# FTL (Ferritin), Chlorocebus sabaeus [A0A0D9S334]

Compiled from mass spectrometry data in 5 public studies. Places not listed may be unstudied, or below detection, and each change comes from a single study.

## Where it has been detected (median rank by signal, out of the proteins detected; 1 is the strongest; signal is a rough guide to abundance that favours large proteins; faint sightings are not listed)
• COS-7 cells [no. 1000 of 7900 (1 study)]
• Vero E6 cells (Chlorocebus sabaeus with Severe acute respiratory syndrome coronavirus 2) [no. 880 of 4300 (3 studies, 320 to 990)]

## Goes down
• SARS-CoV-2 infection (24 h) vs mock — Vero E6 African green monkey kidney cells — 1.8× (n=3)